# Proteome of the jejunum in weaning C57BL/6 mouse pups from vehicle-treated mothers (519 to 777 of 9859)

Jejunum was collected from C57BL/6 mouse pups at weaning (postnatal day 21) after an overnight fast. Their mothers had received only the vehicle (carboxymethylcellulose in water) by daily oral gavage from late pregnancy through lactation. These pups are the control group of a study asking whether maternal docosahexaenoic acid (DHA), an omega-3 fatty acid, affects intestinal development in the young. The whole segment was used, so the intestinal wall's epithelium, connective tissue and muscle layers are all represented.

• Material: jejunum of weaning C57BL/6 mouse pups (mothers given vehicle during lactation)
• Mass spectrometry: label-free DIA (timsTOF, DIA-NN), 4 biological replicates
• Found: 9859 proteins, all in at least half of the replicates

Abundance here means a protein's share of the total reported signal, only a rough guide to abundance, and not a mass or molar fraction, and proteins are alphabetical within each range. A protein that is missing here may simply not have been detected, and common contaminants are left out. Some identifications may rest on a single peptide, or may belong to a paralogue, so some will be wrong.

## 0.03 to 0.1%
A630010A05Rik [A9C474]; Acadm (Medium-chain specific acyl-CoA dehydrogenase, mitochondrial) [P45952]; Acadvl (Very long-chain specific acyl-CoA dehydrogenase, mitochondrial) [P50544]; Acot2 (Acyl-coenzyme A thioesterase 2, mitochondrial) [Q9QYR9]; Acot7 (Cytosolic acyl coenzyme A thioester hydrolase) [Q91V12]; Acp1 (Low molecular weight phosphotyrosine protein phosphatase) [Q9D358]; Actr2 (Actin-related protein 2) [P61161]; Ahcyl1 (S-adenosylhomocysteine hydrolase-like protein 1) [Q80SW1]; Ahsg (Alpha-2-HS-glycoprotein) [P29699]; Akr1b1 (Aldo-keto reductase family 1 member B1) [P45376]; Akr1b7 (Aldo-keto reductase family 1 member B7) [P21300]; Akr1c19 (Aldo-keto reductase family 1, member C19) [G3X9Y6]; Akr7a2 (Aflatoxin B1 aldehyde reductase member 2) [Q8CG76]; Aldh1a1 (Aldehyde dehydrogenase 1A1) [P24549]; Alpi (Alkaline phosphatase) [F8VPQ6]; Anxa7 (Annexin A7) [Q07076]; Api5 (Apoptosis inhibitor 5) [O35841].
Aprt (Adenine phosphoribosyltransferase) [P08030]; Arf4 (ADP-ribosylation factor 4) [P61750]; Atic (Bifunctional purine biosynthesis protein ATIC) [Q9CWJ9]; Bcap31 (B-cell receptor-associated protein 31) [Q61335]; Caprin1 (Caprin-1) [Q60865]; Casp1 (Caspase-1) [P29452]; Cavin2 (Caveolae-associated protein 2) [Q63918]; Cept1 (Choline/ethanolaminephosphotransferase 1) [Q8BGS7]; Ces2c (Acylcarnitine hydrolase) [Q91WG0]; Cluh (Clustered mitochondria protein homolog) [Q5SW19]; Cnn1 (Calponin-1) [Q08091]; Col5a1 (Collagen alpha-1(V) chain) [O88207]; Col6a4 (Collagen alpha-4(VI) chain) [A2AX52]; Copb1 (Coatomer subunit beta) [Q9JIF7]; Coro1a (Coronin-1A) [O89053]; Coro1c (Coronin-1C) [Q9WUM4]; Cotl1 (Coactosin-like protein) [Q9CQI6].
Cpne3 (Copine-3) [Q8BT60]; Cpt2 (Carnitine O-palmitoyltransferase 2, mitochondrial) [P52825]; Crip1 (Cysteine-rich protein 1) [P63254]; Cstb (Cystatin-B) [Q62426]; Ctbp1 (C-terminal-binding protein 1) [O88712]; Cth (Cystathionine gamma-lyase) [Q8VCN5]; Ctnnd1 (Catenin delta-1) [P30999]; Ctsz (Cathepsin Z) [Q9WUU7]; Cyb5b (Cytochrome b5 type B) [Q9CQX2]; Cyc1 (Cytochrome c1, heme protein, mitochondrial) [Q9D0M3]; Cyp2b10 (Cytochrome P450 2B10) [P12791]; Dars1 (Aspartate--tRNA ligase, cytoplasmic) [Q922B2]; Dbi (Acyl-CoA-binding protein) [P31786]; Dcn (Decorin) [P28654]; Dctn2 (Dynactin subunit 2) [Q99KJ8]; Ddx1 (ATP-dependent RNA helicase DDX1) [Q91VR5]; Ddx6 (Probable ATP-dependent RNA helicase DDX6) [P54823].
Decr1 (2,4-dienoyl-CoA reductase [(3E)-enoyl-CoA-producing], mitochondrial) [Q9CQ62]; Defa24 (Alpha-defensin 24) [Q5G865]; Dhrs1 (Dehydrogenase/reductase SDR family member 1) [Q99L04]; Dhrs4 (Dehydrogenase/reductase SDR family member 4) [Q99LB2]; Dhx9 (ATP-dependent RNA helicase A) [O70133]; Dnaja2 (DnaJ homolog subfamily A member 2) [Q9QYJ0]; Dnm2 (Dynamin-2) [P39054]; Dync1h1 (Cytoplasmic dynein 1 heavy chain 1) [Q9JHU4]; Dynll1 (Dynein light chain 1, cytoplasmic) [P63168]; Dynlrb1 (Dynein light chain roadblock-type 1) [P62627]; Ehd1 (EH domain-containing protein 1) [Q9WVK4]; Ehd4 (EH domain-containing protein 4) [Q9EQP2]; Ehhadh (Peroxisomal bifunctional enzyme) [Q9DBM2]; Eif1ax (Eukaryotic translation initiation factor 1A, X-chromosomal) [Q8BMJ3]; Eif2s1 (Eukaryotic translation initiation factor 2 subunit 1) [Q6ZWX6]; Eif3b (Eukaryotic translation initiation factor 3 subunit B) [Q8JZQ9]; Eif3e (Eukaryotic translation initiation factor 3 subunit E) [P60229].
Eif3f (Eukaryotic translation initiation factor 3 subunit F) [Q9DCH4]; Eif3g (Eukaryotic translation initiation factor 3 subunit G) [Q9Z1D1]; Eif3k (Eukaryotic translation initiation factor 3 subunit K) [Q9DBZ5]; Eif6 (Eukaryotic translation initiation factor 6) [O55135]; Eloc (Elongin-C) [P83940]; Epb41l3 (Band 4.1-like protein 3) [Q9WV92]; Eppk1 (Epiplakin) [Q8R0W0]; Eprs1 (Bifunctional glutamate/proline--tRNA ligase) [Q8CGC7]; Eps8l2 (Epidermal growth factor receptor kinase substrate 8-like protein 2) [Q99K30]; Erap1 (Endoplasmic reticulum aminopeptidase 1) [Q9EQH2]; Erh (Enhancer of rudimentary homolog) [P84089]; Erp29 (Endoplasmic reticulum resident protein 29) [P57759]; Etfa (Electron transfer flavoprotein subunit alpha, mitochondrial) [Q99LC5]; Fbl (rRNA 2'-O-methyltransferase fibrillarin) [P35550]; Fbll1 (RNA 2'-O-methyltransferase FBLL1) [Q80WS3]; Fbln5 (Fibulin-5) [Q9WVH9]; Fbp2 (Fructose-1,6-bisphosphatase isozyme 2) [P70695].
Fen1 (Flap endonuclease 1) [P39749]; Fkbp2 (Peptidyl-prolyl cis-trans isomerase FKBP2) [P45878]; Fkbp4 (Peptidyl-prolyl cis-trans isomerase FKBP4) [P30416]; Fubp1 (Far upstream element-binding protein 1) [Q91WJ8]; G3bp1 (Ras GTPase-activating protein-binding protein 1) [P97855]; G6pdx (Glucose-6-phosphate 1-dehydrogenase X) [Q00612]; Gale (UDP-glucose 4-epimerase) [Q8R059]; Galk1 (Galactokinase) [Q9R0N0]; Glrx (Glutaredoxin-1) [Q9QUH0]; Gna11 (Guanine nucleotide-binding protein subunit alpha-11) [P21278]; Gnb1 (Guanine nucleotide-binding protein G(I)/G(S)/G(T) subunit beta-1) [P62874]; Gng12 (Guanine nucleotide-binding protein G(I)/G(S)/G(O) subunit gamma-12) [Q9DAS9]; Gpa33 (Cell surface A33 antigen) [Q9JKA5]; Gpx1 (Glutathione peroxidase 1) [P11352]; Grhpr (Glyoxylate reductase/hydroxypyruvate reductase) [Q91Z53]; Gsdmd (Gasdermin-D) [Q9D8T2]; Gsn (Gelsolin) [P13020].
Gss (Glutathione synthetase) [P51855]; Gstm1 (Glutathione S-transferase Mu 1) [P10649]; H2-L (H-2 class I histocompatibility antigen, L-D alpha chain) [P01897]; H2-Q9 (H-2 class I histocompatibility antigen, Q9 alpha chain) [P14431]; Hdac1 (Histone deacetylase 1) [O09106]; Hdgf (Hepatoma-derived growth factor) [P51859]; Hint1 (Adenosine 5'-monophosphoramidase HINT1) [P70349]; Hnrnpab (Heterogeneous nuclear ribonucleoprotein A/B) [Q99020]; Hnrnpf (Heterogeneous nuclear ribonucleoprotein F) [Q9Z2X1]; Hook2 (Protein Hook homolog 2) [Q7TMK6]; Hp1bp3 (Heterochromatin protein 1-binding protein 3) [Q3TEA8]; Hprt1 (Hypoxanthine-guanine phosphoribosyltransferase) [P00493]; Hsd17b10 (3-hydroxyacyl-CoA dehydrogenase type-2) [O08756]; Hsd17b4 (Peroxisomal multifunctional enzyme type 2) [P51660]; Iars1 (Isoleucine--tRNA ligase, cytoplasmic) [Q8BU30]; Idh3g (Isocitrate dehydrogenase [NAD] subunit gamma 1, mitochondrial) [P70404]; Igha (Immunoglobulin heavy constant alpha) [A0A0A6YXW6].
Immt (MICOS complex subunit Mic60) [Q8CAQ8]; Ipo5 (Importin-5) [Q8BKC5]; Iqgap2 (Ras GTPase-activating-like protein IQGAP2) [Q3UQ44]; Itln1 (Intelectin-1a) [O88310]; Kars1 (Lysine--tRNA ligase) [Q99MN1]; Khdrbs1 (KH domain-containing, RNA-binding, signal transduction-associated protein 1) [Q60749]; Kpnb1 (Importin subunit beta-1) [P70168]; Kras (GTPase KRas) [P32883]; Krt7 (Keratin, type II cytoskeletal 7) [Q9DCV7]; Lamb1 (Laminin subunit beta-1) [P02469]; Lamc1 (Laminin subunit gamma-1) [P02468]; Lamp2 (Lysosome-associated membrane glycoprotein 2) [P17047]; Lbr (Delta(14)-sterol reductase LBR) [Q3U9G9]; Lcp1 (Plastin-2) [Q61233]; Lman2 (Vesicular integral-membrane protein VIP36) [Q9DBH5]; Lrpprc (Leucine-rich PPR motif-containing protein, mitochondrial) [Q6PB66]; Lypd8 (Ly6/PLAUR domain-containing protein 8) [Q9D7S0].
Lyz1 (Lysozyme C-1) [P17897]; Manf (Mesencephalic astrocyte-derived neurotrophic factor) [Q9CXI5]; Mapk1 (Mitogen-activated protein kinase 1) [P63085]; Med24 (Mediator of RNA polymerase II transcription subunit 24) [Q99K74]; Msn (Moesin) [P26041]; Muc13 (Mucin-13) [P19467]; Muc2 (Mucin-2) [Q80Z19]; Mybbp1a (Myb-binding protein 1A) [Q7TPV4]; Myl1 (Myosin light chain 1/3, skeletal muscle isoform) [P05977]; Myo6 (Unconventional myosin-VI) [Q64331]; Nans (N-acetylneuraminate-9-phosphate synthase) [Q99J77]; Ndufa10 (NADH dehydrogenase [ubiquinone] 1 alpha subcomplex subunit 10, mitochondrial) [Q99LC3]; Ndufb10 (NADH dehydrogenase [ubiquinone] 1 beta subcomplex subunit 10) [Q9DCS9]; Ndufs8 (NADH dehydrogenase [ubiquinone] iron-sulfur protein 8, mitochondrial) [Q8K3J1]; Ndufv2 (NADH dehydrogenase [ubiquinone] flavoprotein 2, mitochondrial) [Q9D6J6]; Nme2 (Nucleoside diphosphate kinase B) [Q01768]; Nono (Non-POU domain-containing octamer-binding protein) [Q99K48].
Nucb1 (Nucleobindin-1) [Q02819]; Nudt5 (ADP-sugar pyrophosphatase) [Q9JKX6]; Oas1a (2'-5'-oligoadenylate synthase 1A) [P11928]; Ola1 (Obg-like ATPase 1) [Q9CZ30]; Otc (Ornithine transcarbamylase, mitochondrial) [P11725]; Pafah1b3 (Platelet-activating factor acetylhydrolase IB subunit alpha1) [Q61205]; Pfkp (ATP-dependent 6-phosphofructokinase, platelet type) [Q9WUA3]; Pgls (6-phosphogluconolactonase) [Q9CQ60]; Phgdh (D-3-phosphoglycerate dehydrogenase) [Q61753]; Plin3 (Perilipin-3) [Q9DBG5]; Prdx3 (Thioredoxin-dependent peroxide reductase, mitochondrial) [P20108]; Prkcsh (Glucosidase 2 subunit beta) [O08795]; Psma2 (Proteasome subunit alpha type-2) [P49722]; Psmb10 (Proteasome subunit beta type-10) [O35955]; Psmb4 (Proteasome subunit beta type-4) [P99026]; Psmc2 (26S proteasome regulatory subunit 7) [P46471]; Psmd11 (26S proteasome non-ATPase regulatory subunit 11) [Q8BG32].
Psmd2 (26S proteasome non-ATPase regulatory subunit 2) [Q8VDM4]; Psme2 (Proteasome activator complex subunit 2) [P97372]; Ptges3 (Prostaglandin E synthase 3) [Q9R0Q7]; Qars1 (Glutamine--tRNA ligase) [Q8BML9]; Rab11b (Ras-related protein Rab-11B) [P46638]; Rab7a (Ras-related protein Rab-7a) [P51150]; Ranbp1 (Ran-specific GTPase-activating protein) [P34022]; Rbm8a (RNA-binding protein 8A) [Q9CWZ3]; Rnh1 (Ribonuclease inhibitor) [Q91VI7]; Rnpep (Aminopeptidase B) [Q8VCT3]; Rpl21 (Large ribosomal subunit protein eL21) [O09167]; Rpl22l1 (Ribosomal protein eL22-like 1) [Q9D7S7]; Rpl35a (Large ribosomal subunit protein eL33) [O55142]; Rpl9 (Large ribosomal subunit protein uL6) [P51410]; Rplp1 (Large ribosomal subunit protein P1) [P47955]; Rps14 (Small ribosomal subunit protein uS11) [P62264]; Rrbp1 (Ribosome-binding protein 1) [Q99PL5].
Rtcb (RNA-splicing ligase RtcB homolog) [Q99LF4]; Samhd1 (Deoxynucleoside triphosphate triphosphohydrolase SAMHD1) [Q60710]; Samm50 (Sorting and assembly machinery component 50 homolog) [Q8BGH2]; Sars1 (Serine--tRNA ligase, cytoplasmic) [P26638]; Scin (Scinderin) [Q60604]; Sec23a (Protein transport protein Sec23A) [Q01405]; Sec31a (Protein transport protein Sec31A) [Q3UPL0]; Serbp1 (SERPINE1 mRNA-binding protein 1) [Q9CY58]; Serpinc1 (Antithrombin-III) [P32261]; Sh3bgrl3 (SH3 domain-binding glutamic acid-rich-like protein 3) [Q91VW3]; Shmt1 (Serine hydroxymethyltransferase, cytosolic) [P50431]; Shmt2 (Serine hydroxymethyltransferase, mitochondrial) [Q9CZN7]; Slmap (Sarcolemmal membrane-associated protein) [Q3URD3]; Snrpe (Small nuclear ribonucleoprotein E) [P62305]; Srsf5 (Serine/arginine-rich splicing factor 5) [O35326]; Ssb (Lupus La protein homolog) [P32067]; Ssr1 (Translocon-associated protein subunit alpha) [Q9CY50].
St13 (Hsc70-interacting protein) [Q99L47]; Stmn1 (Stathmin) [P54227]; Sub1 (Activated RNA polymerase II transcriptional coactivator p15) [P11031]; Suclg2 (Succinate--CoA ligase [GDP-forming] subunit beta, mitochondrial) [Q9Z2I8]; Synm (Synemin) [Q70IV5]; Tardbp (TAR DNA-binding protein 43) [Q921F2]; Tbca (Tubulin-specific chaperone A) [P48428]; Tcaf2 (TRPM8 channel-associated factor 2) [Q921K8]; Tecr (Very-long-chain enoyl-CoA reductase) [Q9CY27]; Tfg (TFG protein) [Q9Z1A1]; Timm13 (Mitochondrial import inner membrane translocase subunit Tim13) [P62075]; Tm9sf2 (Transmembrane 9 superfamily member 2) [P58021]; Tmed9 (Transmembrane emp24 domain-containing protein 9) [Q99KF1]; Tmod3 (Tropomodulin-3) [Q9JHJ0]; Tmpo (Lamina-associated polypeptide 2, isoforms alpha/zeta) [Q61033]; Trim28 (Transcription intermediary factor 1-beta) [Q62318]; Twf1 (Twinfilin-1) [Q91YR1].
Txnrd1 (Thioredoxin reductase 1, cytoplasmic) [Q9JMH6]; U2af2 (Splicing factor U2AF 65 kDa subunit) [P26369]; Uba1 (Ubiquitin-like modifier-activating enzyme 1) [Q02053]; Ube2v2 (Ubiquitin-conjugating enzyme E2 variant 2) [Q9D2M8]; Ugt2b1 (UDP-glucuronosyltransferase) [Q8R084]; Ugt2b34 (UDP-glucuronosyltransferase) [Q8K154]; Upp1 (Uridine phosphorylase 1) [P52624]; Uqcrb (Cytochrome b-c1 complex subunit 7) [Q9D855]; Vapa (Vesicle-associated membrane protein-associated protein A) [Q9WV55]; Vat1 (Synaptic vesicle membrane protein VAT-1 homolog) [Q62465]; Vdac3 (Non-selective voltage-gated ion channel VDAC3) [Q60931]; Vps35 (Vacuolar protein sorting-associated protein 35) [Q9EQH3]; Wars1 (Tryptophan--tRNA ligase, cytoplasmic) [P32921]; Ywhab (14-3-3 protein beta/alpha) [Q9CQV8]; Ywhag (14-3-3 protein gamma) [P61982].

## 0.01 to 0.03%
Ap2m1 (AP-2 complex subunit mu) [P84091]; Apex1 (DNA repair nuclease/redox regulator APEX1) [P28352]; Cda (Cytidine deaminase) [P56389]; Cyp3a13 (Cytochrome P450 3A13) [Q64464]; Dnaja1 (DnaJ homolog subfamily A member 1) [P63037]; Gpx2 (Glutathione peroxidase 2) [Q9JHC0]; Hnrnpa0 (Heterogeneous nuclear ribonucleoprotein A0) [Q9CX86]; Idh3b (Isocitrate dehydrogenase [NAD] subunit, mitochondrial) [Q91VA7]; Mat2a (S-adenosylmethionine synthase isoform type-2) [Q3THS6]; Myo1d (Unconventional myosin-Id) [Q5SYD0]; Ndufs2 (NADH dehydrogenase [ubiquinone] iron-sulfur protein 2, mitochondrial) [Q91WD5]; Nid1 (Nidogen-1) [P10493]; Ociad2 (OCIA domain-containing protein 2) [Q9D8W7]; Pgm2 (Phosphopentomutase) [Q7TSV4]; Psma5 (Proteasome subunit alpha type-5) [Q9Z2U1].
Qdpr (Dihydropteridine reductase) [Q8BVI4]; Rps26 (Small ribosomal subunit protein eS26) [P62855]; Slc6a19 (Sodium-dependent neutral amino acid transporter B(0)AT1) [Q9D687]; Snrpg (Small nuclear ribonucleoprotein G) [P62309]; Snu13 (NHP2-like protein 1) [Q9D0T1]; Stt3a (Dolichyl-diphosphooligosaccharide--protein glycosyltransferase subunit STT3A) [P46978]; Trap1 (Heat shock protein 75 kDa, mitochondrial) [Q9CQN1]; Ube2i (SUMO-conjugating enzyme UBC9) [P63280].